**Mytilus galloprovincialis MGAL_10B026016 (Reticulon-like protein)**

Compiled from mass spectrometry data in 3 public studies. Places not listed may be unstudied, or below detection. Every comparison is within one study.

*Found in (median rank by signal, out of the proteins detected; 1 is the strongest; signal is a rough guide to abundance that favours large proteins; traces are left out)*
• oocytes	rank 550 of 2700 (1 study)
• hemocytes	rank 740 of 1100 (1 study)
• gill	rank 1600 of 3600 (1 study)